nutf2 – Nuclear transport factor 2, Danio rerio

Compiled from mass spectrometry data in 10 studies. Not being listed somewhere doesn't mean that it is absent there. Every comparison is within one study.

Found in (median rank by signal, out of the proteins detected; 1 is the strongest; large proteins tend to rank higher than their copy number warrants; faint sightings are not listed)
larval trunk  rank 960 of 5700 (1 study)
eye  rank 690 of 2700 (1 study)
liver  rank 980 of 5200 (1 study)
ventricle  rank 1000 of 5000 (1 study)
larva  rank 1700 of 6000 (1 study)
atrium  rank 1600 of 5300 (1 study)
PAC2 cells  rank 2000 of 6400 (1 study)
sperm  rank 2100 of 4700 (1 study)
embryo  rank 3900 of 5700 (2 studies, 2500 to 5200)

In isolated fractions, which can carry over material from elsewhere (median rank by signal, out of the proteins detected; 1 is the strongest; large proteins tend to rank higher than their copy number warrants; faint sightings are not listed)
lens, nucleus  rank 160 of 1500 (1 study)
lens, cortex  rank 240 of 1600 (1 study)